**B4DN17 – Methenyltetrahydrofolate synthase domain-containing protein in Homo sapiens**

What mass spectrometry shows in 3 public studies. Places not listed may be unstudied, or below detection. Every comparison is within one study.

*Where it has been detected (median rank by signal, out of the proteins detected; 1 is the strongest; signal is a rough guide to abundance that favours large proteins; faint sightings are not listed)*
• AML cells | no. 3100 of 5700 (1 study)
• A549 cells | no. 4700 of 8200 (1 study)
• HepG2 cells | no. 5100 of 7800 (1 study)
• HaCaT cells | no. 5300 of 8400 (1 study)

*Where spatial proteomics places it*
• stress granule | HEK293 cells